== slc25a24, Mitochondrial adenyl nucleotide antiporter SLC25A24 in Xenopus tropicalis ==

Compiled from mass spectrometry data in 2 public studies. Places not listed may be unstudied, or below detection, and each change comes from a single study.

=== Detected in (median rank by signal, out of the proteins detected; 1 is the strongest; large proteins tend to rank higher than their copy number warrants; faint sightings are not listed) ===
  toe tip — #460 of 2300 (1 study)
  back skin — #520 of 2100 (1 study)
  toe tip with claw — #640 of 2100 (1 study)
  embryo — #1300 of 1900 (1 study)